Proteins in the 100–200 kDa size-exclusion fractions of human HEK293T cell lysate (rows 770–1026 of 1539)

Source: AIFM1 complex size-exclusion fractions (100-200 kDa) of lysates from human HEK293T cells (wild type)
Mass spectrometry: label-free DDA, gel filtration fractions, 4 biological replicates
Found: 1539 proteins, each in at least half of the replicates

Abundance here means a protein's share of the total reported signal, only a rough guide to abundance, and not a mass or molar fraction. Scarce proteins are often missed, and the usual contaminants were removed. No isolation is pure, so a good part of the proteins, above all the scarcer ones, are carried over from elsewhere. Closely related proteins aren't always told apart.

OSBPL11 Oxysterol-binding protein-related protein 11 [Q9BXB4] — 130 ppm, annotated in: late endosome membrane and Golgi
CAST Calpastatin [P20810] — 130 ppm
AUP1 Lipid droplet-regulating VLDL assembly factor AUP1 [Q9Y679] — 130 ppm, annotated in: endoplasmic reticulum and lipid droplet
CERT1 Ceramide transfer protein [Q9Y5P4] — 130 ppm, annotated in: cytoplasm and Golgi
CLPTM1 Putative lipid scramblase CLPTM1 [O96005] — 130 ppm, annotated in: membrane
BOP1 Ribosome biogenesis protein BOP1 [Q14137] — 130 ppm, annotated in: nucleus and nucleolus
M6PR Cation-dependent mannose-6-phosphate receptor [P20645] — 130 ppm, annotated in: lysosome
EHBP1 EH domain-binding protein 1 [Q8NDI1] — 130 ppm, annotated in: cytoplasm and membrane
NAF1 H/ACA ribonucleoprotein complex non-core subunit NAF1 [Q96HR8] — 130 ppm, annotated in: cytoplasm and nucleus
EIF2S2 Eukaryotic translation initiation factor 2 subunit 2 [P20042] — 130 ppm, annotated in: cytoplasm and cytosol
BRD2 Bromodomain-containing protein 2 [P25440] — 130 ppm, annotated in: nucleus and chromosome
WASF1 Actin-binding protein WASF1 [Q92558] — 130 ppm, annotated in: cytoplasm and cytoskeleton
SPCS3 Signal peptidase complex subunit 3 [P61009] — 120 ppm, annotated in: endoplasmic reticulum
ALYREF THO complex subunit 4 [Q86V81] — 120 ppm, annotated in: nucleus and cytoplasm
TRAF2 TNF receptor-associated factor 2 [Q12933] — 120 ppm, annotated in: cytoplasm
OSBPL9 Oxysterol-binding protein-related protein 9 [Q96SU4] — 120 ppm, annotated in: late endosome membrane and Golgi
LAMP1 Lysosome-associated membrane glycoprotein 1 [P11279] — 120 ppm, annotated in: lysosome and endosome membrane
AMPD2 AMP deaminase 2 [Q01433] — 120 ppm
COPA Coatomer subunit alpha [P53621] — 120 ppm, annotated in: cytoplasm and Golgi
ATXN2 Ataxin-2 [Q99700] — 120 ppm, annotated in: cytoplasm
SP1/SP9 Transcription factor Sp1 [P08047] — 120 ppm, annotated in: nucleus and cytoplasm
SCRIB Protein scribble homolog [Q14160] — 120 ppm, annotated in: cell membrane and cell junction
SPTLC1 Serine palmitoyltransferase 1 [O15269] — 120 ppm, annotated in: endoplasmic reticulum
DKC1 H/ACA ribonucleoprotein complex subunit DKC1 [O60832] — 120 ppm, annotated in: nucleus and nucleolus
DCAF8 DDB1- and CUL4-associated factor 8 [Q5TAQ9] — 120 ppm, annotated in: nucleus and cytoplasm
NRF1 Nuclear respiratory factor 1 [Q16656] — 120 ppm, annotated in: nucleus
DCP1A mRNA-decapping enzyme 1A [Q9NPI6] — 120 ppm, annotated in: cytoplasm and p-body
NUDCD3 NudC domain-containing protein 3 [Q8IVD9] — 120 ppm
MAP1S Microtubule-associated protein 1S [Q66K74] — 120 ppm, annotated in: nucleus and cytoplasm
TNPO3 Transportin-3 [Q9Y5L0] — 120 ppm, annotated in: nucleus and cytoplasm
RPS11 Small ribosomal subunit protein uS17 [P62280] — 120 ppm, annotated in: cytoplasm and nucleus
MT-CO2 Cytochrome c oxidase subunit 2 [P00403] — 120 ppm, annotated in: mitochondrion
CLCC1 Chloride channel CLIC-like protein 1 [Q96S66] — 120 ppm, annotated in: endoplasmic reticulum
NDUFS2 NADH dehydrogenase [ubiquinone] iron-sulfur protein 2, mitochondrial [O75306] — 120 ppm, annotated in: mitochondrion
RING1 E3 ubiquitin-protein ligase RING1 [Q06587] — 120 ppm, annotated in: nucleus
ECE1 Endothelin-converting enzyme 1 [P42892] — 120 ppm, annotated in: cell membrane
TMX3 Protein disulfide-isomerase TMX3 [Q96JJ7] — 120 ppm, annotated in: endoplasmic reticulum
TMED7 Transmembrane emp24 domain-containing protein 7 [Q9Y3B3] — 120 ppm, annotated in: endoplasmic reticulum and Golgi
PACSIN3 Protein kinase C and casein kinase substrate in neurons protein 3 [Q9UKS6] — 120 ppm, annotated in: cytoplasm and cell membrane
TRIP12 E3 ubiquitin-protein ligase TRIP12 [Q14669] — 120 ppm, annotated in: nucleus and nucleoplasm
PQBP1 Polyglutamine-binding protein 1 [O60828] — 120 ppm, annotated in: nucleus and cytoplasmic granule
CC2D1A Coiled-coil and C2 domain-containing protein 1A [Q6P1N0] — 120 ppm, annotated in: cytoplasm and nucleus
NOC2L Nucleolar complex protein 2 homolog [Q9Y3T9] — 120 ppm, annotated in: nucleus and nucleoplasm
SLC25A10 Mitochondrial dicarboxylate carrier [Q9UBX3] — 120 ppm, annotated in: mitochondrion
SEC24B Protein transport protein Sec24B [O95487] — 120 ppm, annotated in: cytoplasmic vesicle and copii-coated vesicle membrane
ATP11C Phospholipid-transporting ATPase IG [Q8NB49] — 120 ppm, annotated in: cell membrane and endoplasmic reticulum
RUFY1 RUN and FYVE domain-containing protein 1 [Q96T51] — 120 ppm, annotated in: early endosome membrane
AGAP3 Arf-GAP with GTPase, ANK repeat and PH domain-containing protein 3 [Q96P47] — 110 ppm, annotated in: cytoplasm
CDC42 Cell division control protein 42 homolog [P60953] — 110 ppm, annotated in: cell membrane and cytoplasm
EXOSC4 Exosome complex component RRP41 [Q9NPD3] — 110 ppm, annotated in: cytoplasm and nucleus
GMPPB Mannose-1-phosphate guanylyltransferase catalytic subunit beta [Q9Y5P6] — 110 ppm, annotated in: cytoplasm
PCBP1 Poly(rC)-binding protein 1 [Q15365] — 110 ppm, annotated in: nucleus and cytoplasm
CHD4 Chromodomain-helicase-DNA-binding protein 4 [Q14839] — 110 ppm, annotated in: nucleus and cytoplasm
POLA2 DNA polymerase alpha subunit B [Q14181] — 110 ppm, annotated in: nucleus
HACD3 Very-long-chain (3R)-3-hydroxyacyl-CoA dehydratase 3 [Q9P035] — 110 ppm, annotated in: endoplasmic reticulum
TJAP1 Tight junction-associated protein 1 [Q5JTD0] — 110 ppm, annotated in: Golgi and cell junction
CBL E3 ubiquitin-protein ligase CBL [P22681] — 110 ppm, annotated in: cytoplasm and cell membrane
SNRPD2 Small nuclear ribonucleoprotein Sm D2 [P62316] — 110 ppm, annotated in: cytoplasm and cytosol
ZNF703 Zinc finger protein 703 [Q9H7S9] — 110 ppm, annotated in: nucleus and cytoplasm
ACSL3 Fatty acid CoA ligase Acsl3 [O95573] — 110 ppm, annotated in: mitochondrion and peroxisome
GNB2 Guanine nucleotide-binding protein G(I)/G(S)/G(T) subunit beta-2 [P62879] — 110 ppm, annotated in: cytoplasm and perinuclear region
EXOSC6 Exosome complex component MTR3 [Q5RKV6] — 110 ppm, annotated in: cytoplasm and nucleus
COPE Coatomer subunit epsilon [O14579] — 110 ppm, annotated in: cytoplasm and Golgi
IGSF8 Immunoglobulin superfamily member 8 [Q969P0] — 110 ppm, annotated in: cell membrane
LSM14B Protein LSM14 homolog B [Q9BX40] — 110 ppm, annotated in: cytoplasm and cytoplasmic ribonucleoprotein granule
LRRFIP2 Leucine-rich repeat flightless-interacting protein 2 [Q9Y608] — 110 ppm
AGK Acylglycerol kinase, mitochondrial [Q53H12] — 110 ppm, annotated in: mitochondrion
FLVCR1 Choline/ethanolamine transporter FLVCR1 [Q9Y5Y0] — 110 ppm, annotated in: cell membrane and mitochondrion
BRK1 Protein BRICK1 [Q8WUW1] — 110 ppm, annotated in: cytoplasm and cytoskeleton
SPDL1 Protein Spindly [Q96EA4] — 110 ppm, annotated in: cytoplasm and cytoskeleton
PAAF1 Proteasomal ATPase-associated factor 1 [Q9BRP4] — 110 ppm
EIF3D Eukaryotic translation initiation factor 3 subunit D [O15371] — 110 ppm, annotated in: cytoplasm
LIMA1 LIM domain and actin-binding protein 1 [Q9UHB6] — 110 ppm, annotated in: cytoplasm and cell junction
MATR3 Matrin-3 [P43243] — 110 ppm, annotated in: nucleus
CWC22 Pre-mRNA-splicing factor CWC22 homolog [Q9HCG8] — 110 ppm, annotated in: nucleus
WRNIP1 ATPase WRNIP1 [Q96S55] — 110 ppm, annotated in: nucleus and cytoplasm
P3H3 Prolyl 3-hydroxylase 3 [Q8IVL6] — 110 ppm, annotated in: endoplasmic reticulum
MNAT1 CDK-activating kinase assembly factor MAT1 [P51948] — 110 ppm, annotated in: nucleus
PRPSAP2 Phosphoribosyl pyrophosphate synthase-associated protein 2 [O60256] — 110 ppm
ELAC2 Zinc phosphodiesterase ELAC protein 2 [Q9BQ52] — 110 ppm, annotated in: mitochondrion and nucleus
RBSN Rabenosyn-5 [Q9H1K0] — 110 ppm, annotated in: cell membrane and early endosome membrane
KPNA4 Importin subunit alpha-3 [O00629] — 110 ppm, detected in 3 of 4, annotated in: cytoplasm and nucleus
HEATR3 HEAT repeat-containing protein 3 [Q7Z4Q2] — 110 ppm
RPL26 Large ribosomal subunit protein uL24 [P61254] — 110 ppm, annotated in: cytoplasm
ARCN1 Coatomer subunit delta [P48444] — 110 ppm, annotated in: cytoplasm and Golgi
TOP1 DNA topoisomerase 1 [P11387] — 110 ppm, annotated in: nucleus and nucleolus
PI4KB Phosphatidylinositol 4-kinase beta [Q9UBF8] — 110 ppm, annotated in: endomembrane system and mitochondrion
PRRC2C Protein PRRC2C [Q9Y520] — 110 ppm, annotated in: cytoplasm and stress granule
PHAX Phosphorylated adapter RNA export protein [Q9H814] — 100 ppm, annotated in: nucleus and nucleoplasm
ATP1B1 Sodium/potassium-transporting ATPase subunit beta-1 [P05026] — 100 ppm, detected in 3 of 4, annotated in: cell membrane and apical cell membrane
PRKCI Protein kinase C iota type [P41743] — 100 ppm, annotated in: cytoplasm and membrane
SMC3 Structural maintenance of chromosomes protein 3 [Q9UQE7] — 100 ppm, annotated in: nucleus and chromosome
PSMD7 26S proteasome non-ATPase regulatory subunit 7 [P51665] — 100 ppm
RPS6 Small ribosomal subunit protein eS6 [P62753] — 100 ppm, annotated in: cytoplasm and nucleus
CELF1 CUGBP Elav-like family member 1 [Q92879] — 100 ppm, annotated in: nucleus and cytoplasm
KARS1 Lysine--tRNA ligase [Q15046] — 100 ppm, annotated in: cytoplasm and cytosol
TP53BP2 Apoptosis-stimulating of p53 protein 2 [Q13625] — 100 ppm, annotated in: cytoplasm and perinuclear region
DNAJC1 DnaJ homolog subfamily C member 1 [Q96KC8] — 100 ppm, annotated in: endoplasmic reticulum and nucleus
NPLOC4 Nuclear protein localization protein 4 homolog [Q8TAT6] — 100 ppm, annotated in: cytoplasm and cytosol
UQCRQ Cytochrome b-c1 complex subunit 8 [O14949] — 100 ppm, annotated in: mitochondrion
NECTIN2 Nectin-2 [Q92692] — 100 ppm, annotated in: cell membrane
PSAP Prosaposin [P07602] — 100 ppm, annotated in: lysosome and secreted
BICD2 Protein bicaudal D homolog 2 [Q8TD16] — 100 ppm, annotated in: Golgi and cytoplasm
PAPOLA Poly(A) polymerase alpha [P51003] — 100 ppm, annotated in: cytoplasm and nucleus
ATP5MG ATP synthase F(0) complex subunit g, mitochondrial [O75964] — 100 ppm, annotated in: mitochondrion
FBL rRNA 2'-O-methyltransferase fibrillarin [P22087] — 100 ppm, annotated in: nucleus and nucleolus
ANP32E Acidic leucine-rich nuclear phosphoprotein 32 family member E [Q9BTT0] — 100 ppm, annotated in: cytoplasm and nucleus
AHCY Adenosylhomocysteinase [P23526] — 100 ppm, annotated in: cytoplasm and melanosome
CTDP1 RNA polymerase II subunit A C-terminal domain phosphatase [Q9Y5B0] — 100 ppm, annotated in: nucleus and cytoplasm
NUP58 Nucleoporin p58/p45 [Q9BVL2] — 100 ppm, annotated in: nucleus and nuclear pore complex
TMEM30A Cell cycle control protein 50A [Q9NV96] — 100 ppm, annotated in: membrane and cell membrane
DHX9 ATP-dependent RNA helicase A [Q08211] — 100 ppm, detected in 3 of 4, annotated in: nucleus and nucleoplasm
CAND2 Cullin-associated NEDD8-dissociated protein 2 [O75155] — 100 ppm, annotated in: nucleus
ERCC6L DNA excision repair protein ERCC-6-like [Q2NKX8] — 99 ppm, annotated in: chromosome and centromere
ATAD1 Outer mitochondrial transmembrane helix translocase [Q8NBU5] — 99 ppm, annotated in: mitochondrion and peroxisome
TRIM26 Tripartite motif-containing protein 26 [Q12899] — 99 ppm, annotated in: cytoplasm and nucleus
ITSN1 Intersectin-1 [Q15811] — 99 ppm, annotated in: endomembrane system and synapse
HAT1 Histone acetyltransferase type B catalytic subunit [O14929] — 99 ppm, annotated in: nucleus and mitochondrion
TRIM25 E3 ubiquitin/ISG15 ligase TRIM25 [Q14258] — 99 ppm, annotated in: cytoplasm and stress granule
ALDH3A2 Aldehyde dehydrogenase family 3 member A2 [P51648] — 99 ppm, annotated in: microsome membrane and endoplasmic reticulum
AAAS Aladin [Q9NRG9] — 99 ppm, annotated in: nucleus and nuclear pore complex
FANCI Fanconi anemia group I protein [Q9NVI1] — 98 ppm, annotated in: nucleus and cytoplasm
INTS3 Integrator complex subunit 3 [Q68E01] — 98 ppm, annotated in: nucleus and cytoplasm
LMNB2 Lamin-B2 [Q03252] — 98 ppm, annotated in: nucleus
EIF2S1 Eukaryotic translation initiation factor 2 subunit 1 [P05198] — 98 ppm, annotated in: cytoplasm and stress granule
ZW10 Centromere/kinetochore protein zw10 homolog [O43264] — 98 ppm, annotated in: cytoplasm and endoplasmic reticulum
ABCB10/TAP2 ATP-binding cassette sub-family B member 10, mitochondrial [Q9NRK6] — 97 ppm, annotated in: mitochondrion
COPS5 COP9 signalosome complex subunit 5 [Q92905] — 97 ppm, annotated in: cytoplasm and cytosol
UBE2G2 Ubiquitin-conjugating enzyme E2 G2 [P60604] — 97 ppm, annotated in: endoplasmic reticulum and lipid droplet
EDC3 Enhancer of mRNA-decapping protein 3 [Q96F86] — 97 ppm, annotated in: cytoplasm and p-body
TELO2 Telomere length regulation protein TEL2 homolog [Q9Y4R8] — 97 ppm, annotated in: cytoplasm and membrane
SCO2 Protein SCO2 homolog, mitochondrial [O43819] — 97 ppm, annotated in: mitochondrion
EPB41L3 Band 4.1-like protein 3 [Q9Y2J2] — 97 ppm, annotated in: cytoplasm and cytoskeleton
NAA30 N-alpha-acetyltransferase 30 [Q147X3] — 96 ppm, annotated in: cytoplasm and nucleus
MID1 E3 ubiquitin-protein ligase Midline-1 [O15344] — 96 ppm, annotated in: cytoplasm and cytoskeleton
COPB1 Coatomer subunit beta [P53618] — 96 ppm, annotated in: cytoplasm and Golgi
PSMC3 26S proteasome regulatory subunit 6A [P17980] — 96 ppm, annotated in: cytoplasm and nucleus
SMARCC1/SMARCC2 SWI/SNF complex subunit SMARCC1 [Q92922] — 96 ppm, annotated in: nucleus and cytoplasm
NOP10 H/ACA ribonucleoprotein complex subunit 3 [Q9NPE3] — 95 ppm, annotated in: nucleus and nucleolus
SF3A1 Splicing factor 3A subunit 1 [Q15459] — 95 ppm, annotated in: nucleus
AKAP8L A-kinase anchor protein 8-like [Q9ULX6] — 95 ppm, annotated in: nucleus and pml body
CAMLG Guided entry of tail-anchored proteins factor CAMLG [P49069] — 95 ppm, annotated in: endoplasmic reticulum
ATP5F1E ATP synthase F(1) complex subunit epsilon, mitochondrial [P56381] — 95 ppm, annotated in: mitochondrion
TTF2 Transcription termination factor 2 [Q9UNY4] — 95 ppm, annotated in: cytoplasm and nucleus
NOLC1 Nucleolar and coiled-body phosphoprotein 1 [Q14978] — 94 ppm, annotated in: nucleus and nucleolus
POLR2B DNA-directed RNA polymerase II subunit RPB2 [P30876] — 94 ppm, annotated in: nucleus
HIGD1A HIG1 domain family member 1A, mitochondrial [Q9Y241] — 93 ppm, annotated in: mitochondrion
ZNF579 Zinc finger protein 579 [Q8NAF0] — 93 ppm, annotated in: nucleus
STXBP3 Syntaxin-binding protein 3 [O00186] — 93 ppm, annotated in: cytoplasm and cytosol
CDK2 Cyclin-dependent kinase 2 [P24941] — 93 ppm, annotated in: cytoplasm and cytoskeleton
MYO6 Unconventional myosin-VI [Q9UM54] — 92 ppm, annotated in: Golgi and nucleus
PSMG1 Proteasome assembly chaperone 1 [O95456] — 92 ppm, annotated in: cytoplasm and endoplasmic reticulum
RPL28 Large ribosomal subunit protein eL28 [P46779] — 92 ppm, annotated in: cytoplasm
PRKAR2B cAMP-dependent protein kinase type II-beta regulatory subunit [P31323] — 91 ppm, annotated in: cytoplasm and cell membrane
SNRNP200 U5 small nuclear ribonucleoprotein 200 kDa helicase [O75643] — 91 ppm, annotated in: nucleus
CAPZB F-actin-capping protein subunit beta [P47756] — 91 ppm, annotated in: cytoplasm and cytoskeleton
DHX15 ATP-dependent RNA helicase DHX15 [O43143] — 91 ppm, annotated in: nucleus and nucleolus
RPS4X Small ribosomal subunit protein eS4, X isoform [P62701] — 90 ppm, annotated in: cytoplasm and nucleus
XPOT Exportin-T [O43592] — 90 ppm, annotated in: nucleus and cytoplasm
SF3B5 Splicing factor 3B subunit 5 [Q9BWJ5] — 90 ppm, annotated in: nucleus
MIS18A Protein Mis18-alpha [Q9NYP9] — 90 ppm, annotated in: nucleus and chromosome
ARPC3 Actin-related protein 2/3 complex subunit 3 [O15145] — 89 ppm, annotated in: cytoplasm and cytoskeleton
STK4 Serine/threonine-protein kinase 4 [Q13043] — 88 ppm, annotated in: cytoplasm and nucleus
BORCS6 BLOC-1-related complex subunit 6 [Q96GS4] — 88 ppm, annotated in: lysosome
MAT2A S-adenosylmethionine synthase isoform type-2 [P31153] — 88 ppm
EIF2B5 Translation initiation factor eIF2B subunit epsilon [Q13144] — 88 ppm, annotated in: cytoplasm and cytosol
ALDH16A1 Aldehyde dehydrogenase family 16 member A1 [Q8IZ83] — 88 ppm
SYVN1 E3 ubiquitin-protein ligase synoviolin [Q86TM6] — 88 ppm, annotated in: endoplasmic reticulum
NEFM Neurofilament medium polypeptide [P07197] — 87 ppm, annotated in: cytoplasm and cytoskeleton
DHCR7 7-dehydrocholesterol reductase [Q9UBM7] — 87 ppm, annotated in: endoplasmic reticulum
PSMC2 26S proteasome regulatory subunit 7 [P35998] — 87 ppm, annotated in: cytoplasm
MVB12A Multivesicular body subunit 12A [Q96EY5] — 87 ppm, annotated in: cytoplasm and nucleus
PSMC1 26S proteasome regulatory subunit 4 [P62191] — 87 ppm, annotated in: cytoplasm and nucleus
OS9 Protein OS-9 [Q13438] — 86 ppm, annotated in: endoplasmic reticulum
DAZAP1 DAZ-associated protein 1 [Q96EP5] — 86 ppm, annotated in: cytoplasm and nucleus
EIF3G Eukaryotic translation initiation factor 3 subunit G [O75821] — 86 ppm, annotated in: cytoplasm and nucleus
SLC25A24 Mitochondrial adenyl nucleotide antiporter SLC25A24 [Q6NUK1] — 86 ppm, annotated in: mitochondrion
IGF2R Cation-independent mannose-6-phosphate receptor [P11717] — 86 ppm, annotated in: Golgi and endosome membrane
CXADR Coxsackievirus and adenovirus receptor [P78310] — 85 ppm, annotated in: cell membrane and basolateral cell membrane
PDHX Pyruvate dehydrogenase protein X component, mitochondrial [O00330] — 85 ppm, annotated in: mitochondrion
UBQLN2 Ubiquilin-2 [Q9UHD9] — 85 ppm, annotated in: cytoplasm and nucleus
CCDC85C Coiled-coil domain-containing protein 85C [A6NKD9] — 85 ppm, annotated in: cell junction and tight junction
PTDSS2 Phosphatidylserine synthase 2 [Q9BVG9] — 85 ppm, annotated in: endoplasmic reticulum
RFC2 Replication factor C subunit 2 [P35250] — 85 ppm, annotated in: nucleus
EXOSC3 Exosome complex component RRP40 [Q9NQT5] — 85 ppm, annotated in: cytoplasm and nucleus
RNF5 E3 ubiquitin-protein ligase RNF5 [Q99942] — 85 ppm, annotated in: cell membrane and mitochondrion
DHX16 Pre-mRNA-splicing factor ATP-dependent RNA helicase DHX16 [O60231] — 85 ppm, annotated in: nucleus and nucleoplasm
SAP30BP SAP30-binding protein [Q9UHR5] — 84 ppm, annotated in: nucleus
TCF25 Ribosome quality control complex subunit TCF25 [Q9BQ70] — 84 ppm, annotated in: nucleus and cytoplasm
TMED5 Transmembrane emp24 domain-containing protein 5 [Q9Y3A6] — 84 ppm, annotated in: endoplasmic reticulum and Golgi
GPAA1 GPI-anchor transamidase component GPAA1 [O43292] — 84 ppm, annotated in: endoplasmic reticulum
NFKBIB NF-kappa-B inhibitor beta [Q15653] — 84 ppm, annotated in: cytoplasm and nucleus
MFAP1 Microfibrillar-associated protein 1 [P55081] — 84 ppm, annotated in: nucleus
PAGR1 PAXIP1-associated glutamate-rich protein 1 [Q9BTK6] — 84 ppm, annotated in: nucleus
CEP55 Centrosomal protein of 55 kDa [Q53EZ4] — 84 ppm, detected in 3 of 4, annotated in: cytoplasm and cytoskeleton
GMNN Geminin [O75496] — 84 ppm, annotated in: cytoplasm and nucleus
FNBP1 Formin-binding protein 1 [Q96RU3] — 83 ppm, annotated in: cytoplasm and cytoskeleton
RAD18 E3 ubiquitin-protein ligase RAD18 [Q9NS91] — 83 ppm, annotated in: nucleus and cytoplasm
IWS1 Protein IWS1 homolog [Q96ST2] — 83 ppm, annotated in: nucleus
TSR1 Pre-rRNA-processing protein TSR1 homolog [Q2NL82] — 83 ppm, annotated in: nucleus and nucleolus
OGT UDP-N-acetylglucosamine--peptide N-acetylglucosaminyltransferase 110 kDa subunit [O15294] — 83 ppm, detected in 3 of 4, annotated in: nucleus and cytoplasm
TRAFD1 TRAF-type zinc finger domain-containing protein 1 [O14545] — 82 ppm
PARD6B/PARD6G Partitioning defective 6 homolog beta [Q9BYG5] — 82 ppm, annotated in: cytoplasm and cell membrane
ADAM9 Disintegrin and metalloproteinase domain-containing protein 9 [Q13443] — 82 ppm, annotated in: cell membrane and secreted
PSMD4 26S proteasome non-ATPase regulatory subunit 4 [P55036] — 82 ppm
REL Proto-oncogene c-Rel [Q04864] — 81 ppm, annotated in: nucleus
ACOT9 Acyl-coenzyme A thioesterase 9, mitochondrial [Q9Y305] — 81 ppm, annotated in: mitochondrion
SEPTIN8 Septin-8 [Q92599] — 81 ppm, annotated in: cytoplasm and cytoskeleton
PSME2 Proteasome activator complex subunit 2 [Q9UL46] — 81 ppm
TSG101 Tumor susceptibility gene 101 protein [Q99816] — 81 ppm, annotated in: cytoplasm and early endosome membrane
POLE DNA polymerase epsilon catalytic subunit A [Q07864] — 81 ppm, annotated in: nucleus
ILVBL 2-hydroxyacyl-CoA lyase 2 [A1L0T0] — 81 ppm, annotated in: endoplasmic reticulum
VWA8 von Willebrand factor A domain-containing protein 8 [A3KMH1] — 80 ppm, annotated in: mitochondrion and peroxisome
NCSTN Nicastrin [Q92542] — 80 ppm, annotated in: membrane and cytoplasmic vesicle membrane
AP3D1 AP-3 complex subunit delta-1 [O14617] — 80 ppm, annotated in: cytoplasm and Golgi
SAMHD1 Deoxynucleoside triphosphate triphosphohydrolase SAMHD1 [Q9Y3Z3] — 80 ppm, annotated in: nucleus and chromosome
ADD3 Gamma-adducin [Q9UEY8] — 80 ppm, annotated in: cytoplasm and cytoskeleton
EMC3 ER membrane protein complex subunit 3 [Q9P0I2] — 80 ppm, annotated in: endoplasmic reticulum
PHACTR4 Phosphatase and actin regulator 4 [Q8IZ21] — 80 ppm, annotated in: cytoplasm and cell projection
UBE4A Ubiquitin conjugation factor E4 A [Q14139] — 79 ppm, annotated in: cytoplasm
KATNA1 Katanin p60 ATPase-containing subunit A1 [O75449] — 79 ppm, annotated in: cytoplasm and midbody
BTN2A1 Butyrophilin subfamily 2 member A1 [Q7KYR7] — 79 ppm, annotated in: membrane
SCAMP2 Secretory carrier-associated membrane protein 2 [O15127] — 79 ppm, annotated in: Golgi and recycling endosome membrane
HNRNPH1 Heterogeneous nuclear ribonucleoprotein H [P31943] — 78 ppm, annotated in: nucleus and nucleoplasm
MCCC1 Methylcrotonoyl-CoA carboxylase subunit alpha, mitochondrial [Q96RQ3] — 78 ppm, detected in 3 of 4, annotated in: mitochondrion
KIF3B Kinesin-like protein KIF3B [O15066] — 78 ppm, annotated in: cytoplasm and cytoskeleton
SCAF8 SR-related and CTD-associated factor 8 [Q9UPN6] — 78 ppm, annotated in: nucleus
NUCB1 Nucleobindin-1 [Q02818] — 78 ppm, annotated in: Golgi and cytoplasm
PLCL2 Inactive phospholipase C-like protein 2 [Q9UPR0] — 78 ppm, annotated in: cytoplasm
CD2AP CD2-associated protein [Q9Y5K6] — 78 ppm, annotated in: cytoplasm and cytoskeleton
YWHAB 14-3-3 protein beta/alpha [P31946] — 77 ppm, annotated in: cytoplasm and melanosome
ANKFY1 Rabankyrin-5 [Q9P2R3] — 77 ppm, detected in 3 of 4, annotated in: cytoplasm and endosome membrane
STAT3 Signal transducer and activator of transcription 3 [P40763] — 77 ppm, annotated in: cytoplasm and nucleus
ECPAS Proteasome adapter and scaffold protein ECM29 [Q5VYK3] — 77 ppm, annotated in: endoplasmic reticulum and endosome
USP1 Ubiquitin carboxyl-terminal hydrolase 1 [O94782] — 77 ppm, annotated in: nucleus
MOGS Mannosyl-oligosaccharide glucosidase [Q13724] — 77 ppm, annotated in: endoplasmic reticulum
MYO1C Unconventional myosin-Ic [O00159] — 77 ppm, annotated in: cytoplasm and nucleus
USP10 Ubiquitin carboxyl-terminal hydrolase 10 [Q14694] — 76 ppm, annotated in: cytoplasm and nucleus
NDUFA8 NADH dehydrogenase [ubiquinone] 1 alpha subcomplex subunit 8 [P51970] — 76 ppm, detected in 3 of 4, annotated in: mitochondrion
PREB Guanine nucleotide-exchange factor SEC12 [Q9HCU5] — 76 ppm, annotated in: endoplasmic reticulum and nucleus
GGPS1 Geranylgeranyl pyrophosphate synthase [O95749] — 76 ppm, annotated in: cytoplasm and perinuclear region
ARK2N Protein ARK2N [Q96B23] — 76 ppm, annotated in: nucleus
TXN Thioredoxin [P10599] — 76 ppm, annotated in: nucleus and cytoplasm
MCMBP Mini-chromosome maintenance complex-binding protein [Q9BTE3] — 76 ppm, annotated in: nucleus
PIGT GPI-anchor transamidase component PIGT [Q969N2] — 76 ppm, annotated in: endoplasmic reticulum
RAD54L2 Helicase ARIP4 [Q9Y4B4] — 76 ppm, annotated in: nucleus
DNAJA3 DnaJ homolog subfamily A member 3, mitochondrial [Q96EY1] — 76 ppm, annotated in: mitochondrion and cytoplasm
SAE1 SUMO-activating enzyme subunit 1 [Q9UBE0] — 76 ppm, annotated in: nucleus
NCBP1 Nuclear cap-binding protein subunit 1 [Q09161] — 75 ppm, annotated in: nucleus and cytoplasm
MEA1 Male-enhanced antigen 1 [Q16626] — 75 ppm
DHX40 Probable ATP-dependent RNA helicase DHX40 [Q8IX18] — 75 ppm, detected in 3 of 4
CALM3/CALM2/CALM1 Calmodulin-3 [P0DP25] — 75 ppm, detected in 3 of 4, annotated in: cytoplasm and cytoskeleton
EFTUD2 116 kDa U5 small nuclear ribonucleoprotein component [Q15029] — 75 ppm, annotated in: nucleus
HDAC6 Protein deacetylase HDAC6 [Q9UBN7] — 75 ppm, annotated in: cytoplasm and cytoskeleton
RNF7 RING-box protein 2 [Q9UBF6] — 75 ppm, annotated in: cytoplasm and nucleus
LIN7C Protein lin-7 homolog C [Q9NUP9] — 74 ppm, annotated in: cell membrane and basolateral cell membrane
GCFC2 Intron Large complex component GCFC2 [P16383] — 74 ppm, annotated in: nucleus and nucleoplasm